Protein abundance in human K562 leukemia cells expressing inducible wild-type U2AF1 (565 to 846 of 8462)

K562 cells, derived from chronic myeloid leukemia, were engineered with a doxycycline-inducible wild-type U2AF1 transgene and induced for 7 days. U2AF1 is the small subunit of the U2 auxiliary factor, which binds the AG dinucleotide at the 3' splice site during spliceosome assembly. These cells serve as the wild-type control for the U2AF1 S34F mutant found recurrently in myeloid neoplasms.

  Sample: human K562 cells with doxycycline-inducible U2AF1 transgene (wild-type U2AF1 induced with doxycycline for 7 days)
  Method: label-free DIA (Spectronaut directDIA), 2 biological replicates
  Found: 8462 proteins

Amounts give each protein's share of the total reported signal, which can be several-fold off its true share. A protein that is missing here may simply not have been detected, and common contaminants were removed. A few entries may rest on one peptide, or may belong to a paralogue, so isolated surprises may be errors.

565. BOLA2 (BolA-like protein 2) — 0.033%
566. GOT1 (Aspartate aminotransferase, cytoplasmic) — 0.033%
567. NANS (N-acetylneuraminate-9-phosphate synthase) — 0.033%
568. TXNL1 (Thioredoxin-like protein 1) — 0.033%
569. AHSA1 (Activator of 90 kDa heat shock protein ATPase homolog 1) — 0.033%
570. ETF1 (Eukaryotic peptide chain release factor subunit 1) — 0.033%
571. UQCRFS1 (Cytochrome b-c1 complex subunit Rieske, mitochondrial) — 0.033%
572. ALDH2 (Aldehyde dehydrogenase, mitochondrial) — 0.033%
573. CTSB (Cathepsin B) — 0.032%
574. CYC1 (Cytochrome c1, heme protein, mitochondrial) — 0.032%
575. PFKL (ATP-dependent 6-phosphofructokinase, liver type) — 0.032%
576. SERPINB6 (Serpin B6) — 0.032%
577. IDH2 (Isocitrate dehydrogenase [NADP], mitochondrial) — 0.032%
578. COLGALT1 (Procollagen galactosyltransferase 1) — 0.032%
579. PTPA (Serine/threonine-protein phosphatase 2A activator) — 0.032%
580. ATP6V1G1 (V-type proton ATPase subunit G 1) — 0.032%
581. SNRNP200 (U5 small nuclear ribonucleoprotein 200 kDa helicase) — 0.032%
582. RPL38 (Large ribosomal subunit protein eL38) — 0.032%
583. COX6C (Cytochrome c oxidase subunit 6C) — 0.032%
584. EI24 (Etoposide-induced protein 2.4 homolog) — 0.032%
585. PSMC3 (26S proteasome regulatory subunit 6A) — 0.032%
586. PDHA1 (Pyruvate dehydrogenase E1 component subunit alpha, somatic form, mitochondrial) — 0.032%
587. AP2A1 (AP-2 complex subunit alpha-1) — 0.032%
588. GOT2 (Aspartate aminotransferase, mitochondrial) — 0.032%
589. PSAT1 (Phosphoserine aminotransferase) — 0.031%
590. HMGB2 (High mobility group protein B2) — 0.031%
591. SEC24C (Protein transport protein Sec24C) — 0.031%
592. PSMA3 (Proteasome subunit alpha type-3) — 0.031%
593. TCERG1 (Transcription elongation regulator 1) — 0.031%
594. ANP32E (Acidic leucine-rich nuclear phosphoprotein 32 family member E) — 0.031%
595. HSPA14 (Heat shock 70 kDa protein 14) — 0.031%
596. EIF3E (Eukaryotic translation initiation factor 3 subunit E) — 0.031%
597. PYCR1 (Pyrroline-5-carboxylate reductase 1, mitochondrial) — 0.031%
598. RPN1 (Dolichyl-diphosphooligosaccharide--protein glycosyltransferase subunit 1) — 0.031%
599. MTA2 (Metastasis-associated protein MTA2) — 0.031%
600. KHDRBS1 (KH domain-containing, RNA-binding, signal transduction-associated protein 1) — 0.031%
601. NSFL1C (NSFL1 cofactor p47) — 0.031%
602. CAT (Catalase) — 0.031%
603. ARCN1 (Coatomer subunit delta) — 0.03%
604. BCLAF1 (Bcl-2-associated transcription factor 1) — 0.03%
605. NUTF2 (Nuclear transport factor 2) — 0.03%
606. ARF4 (ADP-ribosylation factor 4) — 0.03%
607. SERPINB9 (Serpin B9) — 0.03%
608. SGTA (Small glutamine-rich tetratricopeptide repeat-containing protein alpha) — 0.03%
609. ISOC1 (Isochorismatase domain-containing protein 1) — 0.03%
610. GLUD1 (Glutamate dehydrogenase 1, mitochondrial) — 0.03%
611. WARS1 (Tryptophan--tRNA ligase, cytoplasmic) — 0.03%
612. APEX1 (DNA repair nuclease/redox regulator APEX1) — 0.03%
613. DLD (Dihydrolipoyl dehydrogenase, mitochondrial) — 0.03%
614. GLRX3 (Glutaredoxin-3) — 0.03%
615. MCM6 (DNA replication licensing factor MCM6) — 0.03%
616. SNX3 (Sorting nexin-3) — 0.03%
617. UBE2M (NEDD8-conjugating enzyme Ubc12) — 0.03%
618. LSM4 (U6 snRNA-associated Sm-like protein LSm4) — 0.03%
619. EIF3A (Eukaryotic translation initiation factor 3 subunit A) — 0.03%
620. CKMT1A (Creatine kinase U-type, mitochondrial) — 0.03%
621. PABPN1 (Polyadenylate-binding protein 2) — 0.03%
622. ATP1B3 (Sodium/potassium-transporting ATPase subunit beta-3) — 0.03%
623. NACA (Nascent polypeptide-associated complex subunit alpha, muscle-specific form) — 0.03%
624. MTDH (Protein LYRIC) — 0.03%
625. EIF4A3 (Eukaryotic initiation factor 4A-III) — 0.03%
626. TRANK1 (TPR and ankyrin repeat-containing protein 1) — 0.03%
627. GATD3 (Glutamine amidotransferase-like class 1 domain-containing protein 3, mitochondrial) — 0.03%
628. PFKP (ATP-dependent 6-phosphofructokinase, platelet type) — 0.029%
629. EIF5 (Eukaryotic translation initiation factor 5) — 0.029%
630. RTCB (RNA-splicing ligase RtcB homolog) — 0.029%
631. EIF3J (Eukaryotic translation initiation factor 3 subunit J) — 0.029%
632. RANBP2 (E3 SUMO-protein ligase RanBP2) — 0.029%
633. MAT2B (Methionine adenosyltransferase 2 subunit beta) — 0.029%
634. ACADVL (Very long-chain specific acyl-CoA dehydrogenase, mitochondrial) — 0.029%
635. G3BP1 (Ras GTPase-activating protein-binding protein 1) — 0.029%
636. MBOAT7 (Membrane-bound acylglycerophosphatidylinositol O-acyltransferase MBOAT7) — 0.029%
637. SEPTIN7 (Septin-7) — 0.029%
638. PSMB5 (Proteasome subunit beta type-5) — 0.029%
639. HNRNPAB (Heterogeneous nuclear ribonucleoprotein A/B) — 0.029%
640. ACTA1 (Actin, alpha skeletal muscle) — 0.029%
641. DLAT (Dihydrolipoyllysine-residue acetyltransferase component of pyruvate dehydrogenase complex, mitochondrial) — 0.029%
642. ADRM1 (Proteasomal ubiquitin receptor ADRM1) — 0.029%
643. SNRPF (Small nuclear ribonucleoprotein F) — 0.029%
644. DNM2 (Dynamin-2) — 0.029%
645. SF3A3 (Splicing factor 3A subunit 3) — 0.029%
646. SUGT1 (Protein SGT1 homolog) — 0.029%
647. PPP3CB (Serine/threonine-protein phosphatase 2B catalytic subunit beta isoform) — 0.029%
648. CENPF (Centromere protein F) — 0.029%
649. XPO1 (Exportin-1) — 0.029%
650. BCAT1 (Branched-chain-amino-acid aminotransferase, cytosolic) — 0.029%
651. RPL37A (Large ribosomal subunit protein eL43) — 0.029%
652. CAPN1 (Calpain-1 catalytic subunit) — 0.029%
653. LSM8 (U6 snRNA-associated Sm-like protein LSm8) — 0.029%
654. MYH9 (Myosin-9) — 0.028%
655. ATP2A2 (Sarcoplasmic/endoplasmic reticulum calcium ATPase 2) — 0.028%
656. VDAC3 (Non-selective voltage-gated ion channel VDAC3) — 0.028%
657. TMEM109 (Voltage-gated monoatomic cation channel TMEM109) — 0.028%
658. DCTN4 (Dynactin subunit 4) — 0.028%
659. IMMT (MICOS complex subunit MIC60) — 0.028%
660. SNRPA1 (U2 small nuclear ribonucleoprotein A') — 0.028%
661. MDC1 (Mediator of DNA damage checkpoint protein 1) — 0.028%
662. ADH5 (Alcohol dehydrogenase class-3) — 0.028%
663. XPO5 (Exportin-5) — 0.028%
664. CSTB (Cystatin-B) — 0.028%
665. COX7C (Cytochrome c oxidase subunit 7C, mitochondrial) — 0.028%
666. SAR1B (Small COPII coat GTPase SAR1B) — 0.028%
667. ARHGDIB (Rho GDP-dissociation inhibitor 2) — 0.028%
668. RFC4 (Replication factor C subunit 4) — 0.028%
669. BUB3 (Mitotic checkpoint protein BUB3) — 0.028%
670. PSMB4 (Proteasome subunit beta type-4) — 0.028%
671. MRPL12 (Large ribosomal subunit protein bL12m) — 0.028%
672. NDUFS3 (NADH dehydrogenase [ubiquinone] iron-sulfur protein 3, mitochondrial) — 0.028%
673. MAPK1IP1L (MAPK-interacting and spindle-stabilizing protein-like) — 0.028%
674. FAH (Fumarylacetoacetase) — 0.028%
675. FARSB (Phenylalanine--tRNA ligase beta subunit) — 0.028%
676. RBM14 (RNA-binding protein 14) — 0.028%
677. HNRNPA0 (Heterogeneous nuclear ribonucleoprotein A0) — 0.028%
678. LYPLA1 (Acyl-protein thioesterase 1) — 0.028%
679. FLNB (Filamin-B) — 0.028%
680. WDR77 (Methylosome protein WDR77) — 0.028%
681. RPL14 (Large ribosomal subunit protein eL14) — 0.028%
682. RANGAP1 (Ran GTPase-activating protein 1) — 0.028%
683. TUBA4A (Tubulin alpha-4A chain) — 0.028%
684. EIF3F (Eukaryotic translation initiation factor 3 subunit F) — 0.028%
685. MCM4 (DNA replication licensing factor MCM4) — 0.028%
686. DEK (Protein DEK) — 0.028%
687. PSMD11 (26S proteasome non-ATPase regulatory subunit 11) — 0.028%
688. PAFAH1B2 (Platelet-activating factor acetylhydrolase IB subunit alpha2) — 0.027%
689. MARCKSL1 (MARCKS-related protein) — 0.027%
690. MYL6B (Myosin light chain 6B) — 0.027%
691. UBAC1 (Ubiquitin-associated domain-containing protein 1) — 0.027%
692. PSMG1 (Proteasome assembly chaperone 1) — 0.027%
693. RPL36AL (Ribosomal protein eL42-like) — 0.027%
694. BRIX1 (Ribosome biogenesis protein BRX1 homolog) — 0.027%
695. RNPEP (Aminopeptidase B) — 0.027%
696. PDLIM1 (PDZ and LIM domain protein 1) — 0.027%
697. MAGOHB (Protein mago nashi homolog 2) — 0.027%
698. PSMD12 (26S proteasome non-ATPase regulatory subunit 12) — 0.027%
699. EBNA1BP2 (Probable rRNA-processing protein EBP2) — 0.027%
700. CYRIB (CYFIP-related Rac1 interactor B) — 0.027%
701. PNPT1 (Polyribonucleotide nucleotidyltransferase 1, mitochondrial) — 0.027%
702. CBS (Cystathionine beta-synthase) — 0.027%
703. MAGEB2 (Melanoma-associated antigen B2) — 0.027%
704. FKBP8 (Peptidyl-prolyl cis-trans isomerase FKBP8) — 0.027%
705. SUPT16H (FACT complex subunit SPT16) — 0.027%
706. PSMC1 (26S proteasome regulatory subunit 4) — 0.027%
707. ALDH9A1 (4-trimethylaminobutyraldehyde dehydrogenase) — 0.027%
708. USP5 (Ubiquitin carboxyl-terminal hydrolase 5) — 0.027%
709. U2SURP (U2 snRNP-associated SURP motif-containing protein) — 0.027%
710. NSUN2 (RNA cytosine C(5)-methyltransferase NSUN2) — 0.027%
711. PSMD2 (26S proteasome non-ATPase regulatory subunit 2) — 0.027%
712. SEPTIN2 (Septin-2) — 0.027%
713. RNASET2 (Ribonuclease T2) — 0.027%
714. RARS1 (Arginine--tRNA ligase, cytoplasmic) — 0.027%
715. ECI1 (Enoyl-CoA delta isomerase 1, mitochondrial) — 0.027%
716. PSMD14 (26S proteasome non-ATPase regulatory subunit 14) — 0.027%
717. LARS1 (Leucine--tRNA ligase, cytoplasmic) — 0.027%
718. DDX1 (ATP-dependent RNA helicase DDX1) — 0.027%
719. TOMM5 (Mitochondrial import receptor subunit TOM5 homolog) — 0.027%
720. PPAT (Amidophosphoribosyltransferase) — 0.027%
721. NDUFA9 (NADH dehydrogenase [ubiquinone] 1 alpha subcomplex subunit 9, mitochondrial) — 0.027%
722. HSPBP1 (Hsp70-binding protein 1) — 0.027%
723. QARS1 (Glutamine--tRNA ligase) — 0.026%
724. ATP5F1E/ATP5F1EP2 (ATP synthase F(1) complex subunit epsilon, mitochondrial) — 0.026%
725. CNOT1 (CCR4-NOT transcription complex subunit 1) — 0.026%
726. EIF2A (Eukaryotic translation initiation factor 2A) — 0.026%
727. GLOD4 (Glyoxalase domain-containing protein 4) — 0.026%
728. PSMC2 (26S proteasome regulatory subunit 7) — 0.026%
729. FDXR (NADPH:adrenodoxin oxidoreductase, mitochondrial) — 0.026%
730. SSR1 (Translocon-associated protein subunit alpha) — 0.026%
731. VASP (Vasodilator-stimulated phosphoprotein) — 0.026%
732. TIMM44 (Mitochondrial import inner membrane translocase subunit TIM44) — 0.026%
733. RAB5C (Ras-related protein Rab-5C) — 0.026%
734. TRMT112 (Multifunctional methyltransferase subunit TRM112-like protein) — 0.026%
735. DDX39A (ATP-dependent RNA helicase DDX39A) — 0.026%
736. AP2B1 (AP-2 complex subunit beta) — 0.026%
737. SF1 (Splicing factor 1) — 0.026%
738. PGLS (6-phosphogluconolactonase) — 0.026%
739. ZC3HAV1 (Zinc finger CCCH-type antiviral protein 1) — 0.026%
740. HYOU1 (Hypoxia up-regulated protein 1) — 0.026%
741. TOP1 (DNA topoisomerase 1) — 0.026%
742. RBM39 (RNA-binding protein 39) — 0.026%
743. GMFG (Glia maturation factor gamma) — 0.026%
744. NDUFS1 (NADH-ubiquinone oxidoreductase 75 kDa subunit, mitochondrial) — 0.026%
745. PNP (Purine nucleoside phosphorylase) — 0.026%
746. MRPS34 (Small ribosomal subunit protein mS34) — 0.026%
747. ESD (S-formylglutathione hydrolase) — 0.026%
748. NDUFA4 (Cytochrome c oxidase subunit NDUFA4) — 0.026%
749. CAPG (Macrophage-capping protein) — 0.026%
750. DNAJC9 (DnaJ homolog subfamily C member 9) — 0.026%
751. SRI (Sorcin) — 0.026%
752. SDHB (Succinate dehydrogenase [ubiquinone] iron-sulfur subunit, mitochondrial) — 0.026%
753. UBA2 (SUMO-activating enzyme subunit 2) — 0.026%
754. PSME2 (Proteasome activator complex subunit 2) — 0.025%
755. LONP1 (Lon protease homolog, mitochondrial) — 0.025%
756. DDX23 (Probable ATP-dependent RNA helicase DDX23) — 0.025%
757. ACOT13 (Acyl-coenzyme A thioesterase 13) — 0.025%
758. CHCHD2 (Coiled-coil-helix-coiled-coil-helix domain-containing protein 2) — 0.025%
759. DDX18 (ATP-dependent RNA helicase DDX18) — 0.025%
760. PSMC5 (26S proteasome regulatory subunit 8) — 0.025%
761. ZYX (Zyxin) — 0.025%
762. NDUFAB1 (Acyl carrier protein, mitochondrial) — 0.025%
763. CAND1 (Cullin-associated NEDD8-dissociated protein 1) — 0.025%
764. GSPT1 (Eukaryotic peptide chain release factor GTP-binding subunit ERF3A) — 0.025%
765. GRB2 (Growth factor receptor-bound protein 2) — 0.025%
766. RAB5A (Ras-related protein Rab-5A) — 0.025%
767. NHERF1 (Na(+)/H(+) exchange regulatory cofactor NHE-RF1) — 0.025%
768. PSMB7 (Proteasome subunit beta type-7) — 0.025%
769. PPP2CB (Serine/threonine-protein phosphatase 2A catalytic subunit beta isoform) — 0.025%
770. API5 (Apoptosis inhibitor 5) — 0.025%
771. SPTBN1 (Spectrin beta chain, non-erythrocytic 1) — 0.025%
772. GTSF1 (Gametocyte-specific factor 1) — 0.025%
773. SMS (Spermine synthase) — 0.025%
774. TPMT (Thiopurine S-methyltransferase) — 0.025%
775. GALK1 (Galactokinase) — 0.025%
776. PRPF8 (Pre-mRNA-processing-splicing factor 8) — 0.025%
777. HMGB1 (High mobility group protein B1) — 0.025%
778. NUDT5 (ADP-sugar pyrophosphatase) — 0.025%
779. TIA1 (Cytotoxic granule associated RNA binding protein TIA1) — 0.025%
780. KDM1A (Lysine-specific histone demethylase 1A) — 0.025%
781. CD2AP (CD2-associated protein) — 0.025%
782. RPL21 (Large ribosomal subunit protein eL21) — 0.025%
783. CMPK1 (UMP-CMP kinase) — 0.025%
784. RAB1A (Ras-related protein Rab-1A) — 0.025%
785. DCTPP1 (dCTP pyrophosphatase 1) — 0.025%
786. TTLL12 (Tubulin--tyrosine ligase-like protein 12) — 0.025%
787. NAP1L4 (Nucleosome assembly protein 1-like 4) — 0.025%
788. EDF1 (Endothelial differentiation-related factor 1) — 0.025%
789. UBR4 (E3 ubiquitin-protein ligase UBR4) — 0.024%
790. PLIN3 (Perilipin-3) — 0.024%
791. EIF3I (Eukaryotic translation initiation factor 3 subunit I) — 0.024%
792. SLC1A5 (Neutral amino acid transporter B(0)) — 0.024%
793. ZNF740 (Zinc finger protein 740) — 0.024%
794. YTHDC2 (3'-5' RNA helicase YTHDC2) — 0.024%
795. PSMB3 (Proteasome subunit beta type-3) — 0.024%
796. TCOF1 (Treacle protein) — 0.024%
797. CDK2 (Cyclin-dependent kinase 2) — 0.024%
798. COPB1 (Coatomer subunit beta) — 0.024%
799. SEC22B (Vesicle-trafficking protein SEC22b) — 0.024%
800. RPA1 (Replication protein A 70 kDa DNA-binding subunit) — 0.024%
801. IARS2 (Isoleucine--tRNA ligase, mitochondrial) — 0.024%
802. IPO5 (Importin-5) — 0.024%
803. POLR1C (DNA-directed RNA polymerases I and III subunit RPAC1) — 0.024%
804. ATP5ME (ATP synthase F(0) complex subunit e, mitochondrial) — 0.024%
805. SNAP29 (Synaptosomal-associated protein 29) — 0.024%
806. DIABLO (Diablo IAP-binding mitochondrial protein) — 0.024%
807. PQBP1 (Polyglutamine-binding protein 1) — 0.024%
808. TRA2B (Transformer-2 protein homolog beta) — 0.024%
809. EBP (3-beta-hydroxysteroid-Delta(8),Delta(7)-isomerase) — 0.024%
810. RFC2 (Replication factor C subunit 2) — 0.024%
811. DCTN2 (Dynactin subunit 2) — 0.024%
812. VRK1 (Serine/threonine-protein kinase VRK1) — 0.024%
813. UBQLN1 (Ubiquilin-1) — 0.024%
814. NTMT1 (N-terminal Xaa-Pro-Lys N-methyltransferase 1) — 0.024%
815. B4GAT1 (Beta-1,4-glucuronyltransferase 1) — 0.024%
816. UAP1 (UDP-N-acetylhexosamine pyrophosphorylase) — 0.024%
817. RPS15 (Small ribosomal subunit protein uS19) — 0.024%
818. RBM4B (RNA-binding protein 4B) — 0.024%
819. SAP18 (Histone deacetylase complex subunit SAP18) — 0.024%
820. HDAC1 (Histone deacetylase 1) — 0.023%
821. NIPAL4 (Magnesium transporter NIPA4) — 0.023%
822. SLC25A11 (Mitochondrial 2-oxoglutarate/malate carrier protein) — 0.023%
823. NDUFS2 (NADH dehydrogenase [ubiquinone] iron-sulfur protein 2, mitochondrial) — 0.023%
824. PPID (Peptidyl-prolyl cis-trans isomerase D) — 0.023%
825. TUBB2A (Tubulin beta-2A chain) — 0.023%
826. PSMD7 (26S proteasome non-ATPase regulatory subunit 7) — 0.023%
827. SLIRP (SRA stem-loop-interacting RNA-binding protein, mitochondrial) — 0.023%
828. PDCD5 (Programmed cell death protein 5) — 0.023%
829. CSTF2 (Cleavage stimulation factor subunit 2) — 0.023%
830. TXNDC12 (Thioredoxin domain-containing protein 12) — 0.023%
831. UCHL5 (Ubiquitin carboxyl-terminal hydrolase isozyme L5) — 0.023%
832. NDUFB10 (NADH dehydrogenase [ubiquinone] 1 beta subcomplex subunit 10) — 0.023%
833. NUDT21 (Cleavage and polyadenylation specificity factor subunit 5) — 0.023%
834. PBK (Lymphokine-activated killer T-cell-originated protein kinase) — 0.023%
835. RAC2 (Ras-related C3 botulinum toxin substrate 2) — 0.023%
836. CNDP2 (Cytosolic non-specific dipeptidase) — 0.023%
837. PSMA2 (Proteasome subunit alpha type-2) — 0.023%
838. PSMC6 (26S proteasome regulatory subunit 10B) — 0.023%
839. NSF (Vesicle-fusing ATPase) — 0.023%
840. NUP98 (Nuclear pore complex protein Nup98-Nup96) — 0.023%
841. ZRANB2 (Zinc finger Ran-binding domain-containing protein 2) — 0.023%
842. MTCH2 (Mitochondrial carrier homolog 2) — 0.023%
843. PSPC1 (Paraspeckle component 1) — 0.023%
844. ACTR3 (Actin-related protein 3) — 0.023%
845. USO1 (General vesicular transport factor p115) — 0.023%
846. MPDU1 (Mannose-P-dolichol utilization defect 1 protein) — 0.023%